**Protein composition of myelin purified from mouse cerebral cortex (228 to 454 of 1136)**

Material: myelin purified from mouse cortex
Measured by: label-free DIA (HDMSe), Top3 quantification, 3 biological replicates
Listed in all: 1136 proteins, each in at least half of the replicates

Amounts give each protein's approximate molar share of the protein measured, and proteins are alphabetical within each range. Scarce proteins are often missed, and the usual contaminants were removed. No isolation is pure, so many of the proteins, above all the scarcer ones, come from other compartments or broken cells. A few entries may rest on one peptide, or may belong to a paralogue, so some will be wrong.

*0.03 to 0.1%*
Abat 4-aminobutyrate aminotransferase, mitochondrial [usual location: mitochondrion]
Abcb6 ATP-binding cassette sub-family B member 6 [usual location: cell membrane and mitochondrion]
Abi1 Abl interactor 1 [usual location: cytoplasm and nucleus]
Acot13 Acyl-coenzyme A thioesterase 13 [usual location: cytoplasm and cytosol]
Actn1 Alpha-actinin-1 [usual location: cytoplasm and cytoskeleton]
Adam22 Disintegrin and metalloproteinase domain-containing protein 22 [usual location: cell membrane and cell projection]
Adam23 Disintegrin and metalloproteinase domain-containing protein 23 [usual location: cell membrane and secreted]
Aldh5a1 Succinate-semialdehyde dehydrogenase, mitochondrial [usual location: mitochondrion]
Aldoc Fructose-bisphosphate aldolase C
Ank2 Ankyrin-2 [usual location: cytoplasm and cytoskeleton]
Ank3 Ankyrin-3 [usual location: cytoplasm and cytoskeleton]
Anxa2 Annexin A2 [usual location: secreted and extracellular space]
Ap2a1 AP-2 complex subunit alpha-1 [usual location: cell membrane and membrane]
Ap2m1 AP-2 complex subunit mu [usual location: cell membrane and membrane]
Arf5 ADP-ribosylation factor 5 [usual location: Golgi and cytoplasm]
Arf6 ADP-ribosylation factor 6 [usual location: cytoplasm and cytosol]
Arhgdia Rho GDP-dissociation inhibitor 1 [usual location: cytoplasm]
Asah1 Acid ceramidase [usual location: lysosome and secreted]
Ass1 Argininosuccinate synthase [usual location: cytoplasm and cytosol]
Atp2a2 Sarcoplasmic/endoplasmic reticulum calcium ATPase 2 [usual location: endoplasmic reticulum and sarcoplasmic reticulum membrane]
Atp5mj ATP synthase F(0) complex subunit j, mitochondrial [usual location: mitochondrion]
Atp6v0c V-type proton ATPase 16 kDa proteolipid subunit c [usual location: cytoplasmic vesicle and clathrin-coated vesicle membrane]
Atp6v0d1 V-type proton ATPase subunit d 1 [usual location: membrane and lysosome]
Atp6v1g2 V-type proton ATPase subunit G 2 [usual location: melanosome and cytoplasmic vesicle]
Baiap2 BAR/IMD domain-containing adapter protein 2 [usual location: cytoplasm and membrane]
Bsg Basigin [usual location: cell membrane and photoreceptor inner segment]
Bsn Protein bassoon [usual location: cytoplasm and presynaptic active zone]
Cab39 Calcium-binding protein 39 [usual location: cytoplasm]
Cacna2d1 Voltage-dependent calcium channel subunit alpha-2/delta-1 [usual location: membrane and cell membrane]
Cadm2 Cell adhesion molecule 2 [usual location: cell membrane and synapse]
Camk2g Calcium/calmodulin-dependent protein kinase type II subunit gamma [usual location: sarcoplasmic reticulum membrane]
Cdh2 Cadherin-2 [usual location: cell membrane and sarcolemma]
Cibar2 CBY1-interacting BAR domain-containing protein 2 [usual location: cytoplasm and cytoskeleton]
Cisd1 CDGSH iron-sulfur domain-containing protein 1 [usual location: mitochondrion]
Cit Citron Rho-interacting kinase [usual location: cytoplasm]
Ckap5 Cytoskeleton-associated protein 5 [usual location: cytoplasm and cytoskeleton]
Clasp2 CLIP-associating protein 2 [usual location: cytoplasm and cytoskeleton]
Clic4 Chloride intracellular channel protein 4 [usual location: cytoplasm and cytoskeleton]
Cltc Clathrin heavy chain 1 [usual location: cytoplasmic vesicle membrane and membrane]
Cmtm5 CKLF-like MARVEL transmembrane domain-containing protein 5 [usual location: membrane]
Cnrip1 CB1 cannabinoid receptor-interacting protein 1
Cntn2 Contactin-2 [usual location: cell membrane]
Cntnap1 Contactin-associated protein 1 [usual location: membrane and cell junction]
Cntnap2 Contactin-associated protein-like 2 [usual location: membrane and cell projection]
Coro1c Coronin-1C [usual location: cell membrane and cell projection]
Cox5a Cytochrome c oxidase subunit 5A, mitochondrial [usual location: mitochondrion]
Cpm Carboxypeptidase M [usual location: cell membrane]
Crip2 Cysteine-rich protein 2
Crocc Rootletin [usual location: cytoplasm and cytoskeleton]
Cst3 Cystatin-C [usual location: secreted]
Ctbp1 C-terminal-binding protein 1 [usual location: cytoplasm and nucleus]
Ctnnd1 Catenin delta-1 [usual location: cell junction and adherens junction]
Ctsd Cathepsin D [usual location: lysosome and melanosome]
Cyb5b Cytochrome b5 type B [usual location: mitochondrion]
Dnajc5 DnaJ homolog subfamily C member 5 [usual location: cytoplasm and cytosol]
Dpysl4 Dihydropyrimidinase-related protein 4 [usual location: cytoplasm]
Dpysl5 Dihydropyrimidinase-related protein 5 [usual location: cytoplasm]
Dsp Desmoplakin [usual location: cell junction and desmosome]
Eci1 Enoyl-CoA delta isomerase 1, mitochondrial [usual location: mitochondrion]
Ehd1 EH domain-containing protein 1 [usual location: recycling endosome membrane and early endosome membrane]
Endod1 Endonuclease domain-containing 1 protein [usual location: secreted]
Eno3 Beta-enolase [usual location: cytoplasm]
Enpp6 Glycerophosphocholine cholinephosphodiesterase ENPP6 [usual location: cell membrane]
Epb41l3 Band 4.1-like protein 3 [usual location: cytoplasm and cytoskeleton]
Ezr Ezrin [usual location: apical cell membrane and cell projection]
Fam177a1 Protein FAM177A1
Fbxo8 F-box only protein 8
Fgfr4 Fibroblast growth factor receptor 4 [usual location: cell membrane and endosome]
Fh Fumarate hydratase, mitochondrial [usual location: mitochondrion and cytoplasm]
Fkbp1a Peptidyl-prolyl cis-trans isomerase FKBP1A [usual location: cytoplasm and cytosol]
Gatd3 Glutamine amidotransferase-like class 1 domain-containing protein 3, mitochondrial [usual location: mitochondrion]
Gdi1 Rab GDP dissociation inhibitor alpha [usual location: cytoplasm and Golgi]
Gdi2 Rab GDP dissociation inhibitor beta [usual location: cytoplasm and membrane]
Gjc3 Gap junction gamma-3 protein [usual location: cell membrane and cell junction]
Gls Glutaminase kidney isoform, mitochondrial [usual location: mitochondrion and cytoplasm]
Glud1 Glutamate dehydrogenase 1, mitochondrial [usual location: mitochondrion and endoplasmic reticulum]
Gna11 Guanine nucleotide-binding protein subunit alpha-11 [usual location: cell membrane and cytoplasm]
Gnas Guanine nucleotide-binding protein G(s) subunit alpha isoforms XLas [usual location: cell membrane and apical cell membrane]
Gnb5 Guanine nucleotide-binding protein subunit beta-5 [usual location: membrane]
Gng2 Guanine nucleotide-binding protein G(I)/G(S)/G(O) subunit gamma-2 [usual location: cell membrane]
Gng3 Guanine nucleotide-binding protein G(I)/G(S)/G(O) subunit gamma-3 [usual location: cell membrane]
Got1 Aspartate aminotransferase, cytoplasmic [usual location: cytoplasm]
Gpd2 Glycerol-3-phosphate dehydrogenase, mitochondrial [usual location: mitochondrion]
Gpr37 Prosaposin receptor GPR37 [usual location: cell projection and dendrite]
Gsn Gelsolin [usual location: cytoplasm and cytoskeleton]
Hagh Hydroxyacylglutathione hydrolase, mitochondrial [usual location: mitochondrion and cytoplasm]
Hras GTPase HRas [usual location: cell membrane and Golgi]
Hsp90aa1 Heat shock protein HSP 90-alpha [usual location: nucleus and cytoplasm]
Hsp90ab1 Heat shock protein HSP 90-beta [usual location: cytoplasm and melanosome]
Hspe1 10 kDa heat shock protein, mitochondrial [usual location: mitochondrion]
Idh3g Isocitrate dehydrogenase [NAD] subunit gamma 1, mitochondrial [usual location: mitochondrion]
Jam3 Junctional adhesion molecule C [usual location: cell membrane and cell junction]
Jup Junction plakoglobin [usual location: cell junction and adherens junction]
Kcna1 Potassium voltage-gated channel subfamily A member 1 [usual location: cell membrane and cell projection]
Kcna2 Potassium voltage-gated channel subfamily A member 2 [usual location: cell membrane and membrane]
Kcnab2 Voltage-gated potassium channel subunit beta-2 [usual location: cytoplasm and membrane]
Krt18 Keratin, type I cytoskeletal 18 [usual location: nucleus and cytoplasm]
Krt19 Keratin, type I cytoskeletal 19
L1cam Neural cell adhesion molecule L1 [usual location: cell membrane and cell projection]
Lasp1 LIM and SH3 domain protein 1 [usual location: cytoplasm and cell cortex]
Ldha L-lactate dehydrogenase A chain [usual location: cytoplasm]
Ldhb L-lactate dehydrogenase B chain [usual location: cytoplasm and mitochondrion]
Letm1 Mitochondrial proton/calcium exchanger protein [usual location: mitochondrion]
Lgi1 Leucine-rich glioma-inactivated protein 1 [usual location: secreted and synapse]
Lgi3 Leucine-rich repeat LGI family member 3 [usual location: secreted and cytoplasmic vesicle]
Lrrc57 Leucine-rich repeat-containing protein 57 [usual location: membrane]
Ly6h Lymphocyte antigen 6H [usual location: cell membrane]
Lynx1 Ly-6/neurotoxin-like protein 1 [usual location: cell membrane and cell projection]
Mal2 Protein MAL2 [usual location: cell membrane and apical cell membrane]
Map1b Microtubule-associated protein 1B [usual location: cytoplasm and cytoskeleton]
Map1lc3a Microtubule-associated protein 1 light chain 3 alpha [usual location: endomembrane system and cytoplasmic vesicle]
Map6 Microtubule-associated protein 6 [usual location: cytoplasm and cytoskeleton]
Mapk1 Mitogen-activated protein kinase 1 [usual location: cytoplasm and cytoskeleton]
Mblac2 Acyl-coenzyme A thioesterase MBLAC2 [usual location: endoplasmic reticulum and cell membrane]
Mpp2 MAGUK p55 subfamily member 2 [usual location: cell projection and dendrite]
mt-Co3 Cytochrome c oxidase subunit 3 [usual location: mitochondrion]
Mtch2 Mitochondrial carrier homolog 2 [usual location: mitochondrion]
Myo1d Unconventional myosin-Id [usual location: cytoplasm and perikaryon]
Myo5a Unconventional myosin-Va
Napb Beta-soluble NSF attachment protein [usual location: membrane]
Ndufa11 NADH dehydrogenase [ubiquinone] 1 alpha subcomplex subunit 11 [usual location: mitochondrion]
Ndufa12 NADH dehydrogenase [ubiquinone] 1 alpha subcomplex subunit 12 [usual location: mitochondrion]
Ndufa13 NADH dehydrogenase [ubiquinone] 1 alpha subcomplex subunit 13 [usual location: mitochondrion and nucleus]
Ndufa2 NADH dehydrogenase [ubiquinone] 1 alpha subcomplex subunit 2 [usual location: mitochondrion]
Ndufa5 NADH dehydrogenase [ubiquinone] 1 alpha subcomplex subunit 5 [usual location: mitochondrion]
Ndufa6 NADH dehydrogenase [ubiquinone] 1 alpha subcomplex subunit 6 [usual location: mitochondrion]
Ndufa9 NADH dehydrogenase [ubiquinone] 1 alpha subcomplex subunit 9, mitochondrial [usual location: mitochondrion]
Ndufb10 NADH dehydrogenase [ubiquinone] 1 beta subcomplex subunit 10 [usual location: mitochondrion]
Ndufb11 NADH dehydrogenase [ubiquinone] 1 beta subcomplex subunit 11, mitochondrial [usual location: mitochondrion]
Ndufb3 NADH dehydrogenase [ubiquinone] 1 beta subcomplex subunit 3 [usual location: mitochondrion]
Ndufb4 NADH dehydrogenase [ubiquinone] 1 beta subcomplex subunit 4 [usual location: mitochondrion]
Ndufb5 NADH dehydrogenase [ubiquinone] 1 beta subcomplex subunit 5, mitochondrial [usual location: mitochondrion]
Ndufb7 NADH dehydrogenase [ubiquinone] 1 beta subcomplex subunit 7 [usual location: mitochondrion]
Ndufb8 NADH dehydrogenase [ubiquinone] 1 beta subcomplex subunit 8, mitochondrial [usual location: mitochondrion]
Ndufb9 NADH dehydrogenase [ubiquinone] 1 beta subcomplex subunit 9 [usual location: mitochondrion]
Ndufc2 NADH dehydrogenase [ubiquinone] 1 subunit C2 [usual location: mitochondrion]
Ndufs4 NADH dehydrogenase [ubiquinone] iron-sulfur protein 4, mitochondrial [usual location: mitochondrion]
Ndufs5 NADH dehydrogenase [ubiquinone] iron-sulfur protein 5 [usual location: mitochondrion]
Ndufs8 NADH dehydrogenase [ubiquinone] iron-sulfur protein 8, mitochondrial [usual location: mitochondrion]
Ndufv1 NADH dehydrogenase [ubiquinone] flavoprotein 1, mitochondrial [usual location: mitochondrion]
Ndufv2 NADH dehydrogenase [ubiquinone] flavoprotein 2, mitochondrial [usual location: mitochondrion]
Nefh Neurofilament heavy polypeptide [usual location: cytoplasm and cytoskeleton]
Negr1 Neuronal growth regulator 1 [usual location: cell membrane]
Nrxn3 Neurexin-3 [usual location: presynaptic cell membrane]
Ogdh 2-oxoglutarate dehydrogenase complex component E1 [usual location: mitochondrion and nucleus]
Omg Oligodendrocyte-myelin glycoprotein [usual location: cell membrane]
Opa1 Dynamin-like GTPase OPA1, mitochondrial [usual location: mitochondrion]
Pacsin1 Protein kinase C and casein kinase substrate in neurons protein 1 [usual location: cytoplasm and cell projection]
Pals2 Protein PALS2 [usual location: membrane]
Pebp1 Phosphatidylethanolamine-binding protein 1 [usual location: cytoplasm]
Pgk1 Phosphoglycerate kinase 1 [usual location: cytoplasm and cytosol]
Phgdh D-3-phosphoglycerate dehydrogenase
Phyhip Phytanoyl-CoA hydroxylase-interacting protein
Plec Plectin [usual location: cytoplasm and cytoskeleton]
Ppp2r1a Serine/threonine-protein phosphatase 2A 65 kDa regulatory subunit A alpha isoform [usual location: cytoplasm and nucleus]
Ppp3cc Serine/threonine-protein phosphatase 2B catalytic subunit gamma isoform [usual location: mitochondrion]
Prdx2 Peroxiredoxin-2 [usual location: cytoplasm]
Prdx3 Thioredoxin-dependent peroxide reductase, mitochondrial [usual location: mitochondrion and cytoplasm]
Prkar2b cAMP-dependent protein kinase type II-beta regulatory subunit [usual location: cytoplasm and cell membrane]
Prkca Protein kinase C alpha type [usual location: cytoplasm and cell membrane]
Prkcg Protein kinase C gamma type [usual location: cytoplasm and perinuclear region]
Prnp Major prion protein [usual location: cell membrane and Golgi]
Prpf40b Pre-mRNA-processing factor 40 homolog B [usual location: nucleus]
Prrt2 Proline-rich transmembrane protein 2 [usual location: cell membrane and presynaptic cell membrane]
Psap Prosaposin [usual location: secreted and lysosome]
Psat1 Phosphoserine aminotransferase
Psd3 PH and SEC7 domain-containing protein 3 [usual location: cell membrane and cell projection]
Ptprd Receptor-type tyrosine-protein phosphatase delta [usual location: membrane]
Rab11a Ras-related protein Rab-11A [usual location: cell membrane and endosome membrane]
Rab1a Ras-related protein Rab-1A [usual location: Golgi and endoplasmic reticulum]
Rab1b Ras-related protein Rab-1B [usual location: cytoplasm and membrane]
Rab2a Ras-related protein Rab-2A [usual location: endoplasmic reticulum and melanosome]
Rab43 Ras-related protein Rab-43 [usual location: cytoplasmic vesicle and phagosome]
Rab5c Ras-related protein Rab-5C [usual location: cell membrane and early endosome membrane]
Rab7a Ras-related protein Rab-7a [usual location: cytoplasmic vesicle and phagosome membrane]
Rala Ras-related protein Ral-A [usual location: cell membrane and cleavage furrow]
Ran GTP-binding nuclear protein Ran [usual location: nucleus and cytoplasm]
Rap1b Ras-related protein Rap-1b [usual location: cell membrane and cytoplasm]
Rap2a Ras-related protein Rap-2a [usual location: midbody and cell projection]
Rdx Radixin [usual location: cell membrane and cytoplasm]
Reep5 Receptor expression-enhancing protein 5 [usual location: endoplasmic reticulum and sarcoplasmic reticulum membrane]
Rfx2 DNA-binding protein RFX2 [usual location: nucleus and cytoplasm]
Rnf213 E3 ubiquitin-protein ligase RNF213 [usual location: cytoplasm and cytosol]
Rtn3 Reticulon-3 [usual location: endoplasmic reticulum and Golgi]
Scamp5 Secretory carrier-associated membrane protein 5 [usual location: cell membrane and Golgi]
Sdhb Succinate dehydrogenase [ubiquinone] iron-sulfur subunit, mitochondrial [usual location: mitochondrion]
Septin11 Septin-11 [usual location: cytoplasm and cytoskeleton]
Septin2 Septin-2 [usual location: cytoplasm and cytoskeleton]
Septin4 Septin-4 [usual location: cytoplasm and cell projection]
Septin5 Septin-5 [usual location: cytoplasm and cytoskeleton]
Septin6 Septin-6 [usual location: cytoplasm and cytoskeleton]
Sfxn5 Sideroflexin-5 [usual location: mitochondrion]
Slc12a5 Solute carrier family 12 member 5 [usual location: cell membrane and cell projection]
Slc17a7 Vesicular glutamate transporter 1 [usual location: cytoplasmic vesicle and secretory vesicle]
Slc20a2 Sodium-dependent phosphate transporter 2 [usual location: cell membrane and apical cell membrane]
Slc25a11 Mitochondrial 2-oxoglutarate/malate carrier protein [usual location: mitochondrion]
Slc2a3 Solute carrier family 2, facilitated glucose transporter member 3 [usual location: cell membrane and perikaryon]
Slc3a2 Amino acid transporter heavy chain SLC3A2 [usual location: apical cell membrane and cell membrane]
Smc3 Structural maintenance of chromosomes protein 3 [usual location: nucleus and chromosome]
Srcin1 SRC kinase signaling inhibitor 1 [usual location: cytoplasm and cytoskeleton]
Sucla2 Succinate--CoA ligase [ADP-forming] subunit beta, mitochondrial [usual location: mitochondrion]
Suclg1 Succinate--CoA ligase [ADP/GDP-forming] subunit alpha, mitochondrial [usual location: mitochondrion]
Sv2a Synaptic vesicle glycoprotein 2A [usual location: presynapse and cytoplasmic vesicle]
Syngap1 Ras/Rap GTPase-activating protein SynGAP [usual location: membrane and synapse]
Syngr1 Synaptogyrin-1 [usual location: cytoplasmic vesicle and secretory vesicle]
Sypl1 Synaptophysin-like protein 1 [usual location: cytoplasmic vesicle membrane and melanosome]
Tecr Very-long-chain enoyl-CoA reductase [usual location: endoplasmic reticulum]
Tnr Tenascin-R [usual location: secreted and extracellular space]
Tomm20 Mitochondrial import receptor subunit TOM20 homolog [usual location: mitochondrion]
Tomm70 Mitochondrial import receptor subunit TOM70 [usual location: mitochondrion]
Tpd52 Tumor protein D52
Tpi1 Triosephosphate isomerase [usual location: cytoplasm]
Tppp3 Tubulin polymerization-promoting protein family member 3 [usual location: cytoplasm and cytoskeleton]
Tspan7 Tetraspanin-7 [usual location: membrane]
Tubb2b Tubulin beta-2B chain [usual location: cytoplasm and cytoskeleton]
Tubb6 Tubulin beta-6 chain [usual location: cytoplasm and cytoskeleton]
Tufm Elongation factor Tu, mitochondrial [usual location: mitochondrion]
Ube2d1 Ubiquitin-conjugating enzyme E2 D1 [usual location: cytoplasm]
Ube2d3 Ubiquitin-conjugating enzyme E2 D3 [usual location: cell membrane and endosome membrane]
Ube2n Ubiquitin-conjugating enzyme E2 N [usual location: nucleus and cytoplasm]
Uchl1 Ubiquitin carboxyl-terminal hydrolase isozyme L1 [usual location: cytoplasm and endoplasmic reticulum]
Uqcr10 Cytochrome b-c1 complex subunit 9 [usual location: mitochondrion]
Uqcrq Cytochrome b-c1 complex subunit 8 [usual location: mitochondrion]
Vat1 Synaptic vesicle membrane protein VAT-1 homolog [usual location: cytoplasm and mitochondrion]
Vsnl1 Visinin-like protein 1
Ywhab 14-3-3 protein beta/alpha [usual location: cytoplasm and melanosome]
Ywhag 14-3-3 protein gamma [usual location: cytoplasm and cytosol]